# Danio rerio thoc3, THO complex 3

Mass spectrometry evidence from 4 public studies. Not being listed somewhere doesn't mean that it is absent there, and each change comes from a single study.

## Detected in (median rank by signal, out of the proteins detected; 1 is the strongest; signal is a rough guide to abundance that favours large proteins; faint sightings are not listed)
- larval trunk	rank 2000 of 5700 (1 study)
- liver	rank 3300 of 5200 (1 study)
- ventricle	rank 3300 of 5000 (1 study)
- atrium	rank 3500 of 5300 (1 study)
- PAC2 cells	rank 4000 of 6400 (1 study)